Title: Protein suppressor 2 of zeste (Su(z)2) in Drosophila melanogaster

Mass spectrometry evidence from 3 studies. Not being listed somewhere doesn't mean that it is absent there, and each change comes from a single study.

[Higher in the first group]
* Fl(2)d knockdown vs lacZ control knockdown [Drosophila S2R+ cells]: 1.9× (n=4)

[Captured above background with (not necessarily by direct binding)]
* anti-dCoREST pull-down vs IgG control [anti-dCoREST pull-downs from nuclear extracts of Drosophila melanogaster S2 cells]: 53× (n=4)

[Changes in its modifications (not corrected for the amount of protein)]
* K337 SUMOylation (diGly remnant on lysine) (P25172): 6xHis-SUMO-TR pull-down vs wild-type control pull-down [ovaries of adult Drosophila melanogaster, Ni-affinity purified and K-GG enriched]: quantified only in His-SUMO (n=3)